Title: Bos taurus OPA3, Optic atrophy 3 protein homolog

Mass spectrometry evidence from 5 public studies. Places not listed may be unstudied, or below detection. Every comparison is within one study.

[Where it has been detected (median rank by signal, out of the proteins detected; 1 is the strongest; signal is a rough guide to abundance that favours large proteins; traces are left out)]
  sperm; no. 990 of 1700 (3 studies, 860 to 1400)
  kidney; no. 2800 of 5200 (1 study)

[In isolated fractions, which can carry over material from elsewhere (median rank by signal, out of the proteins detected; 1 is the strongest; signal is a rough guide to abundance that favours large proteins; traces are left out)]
  heart, mitochondria; no. 250 of 3500 (1 study)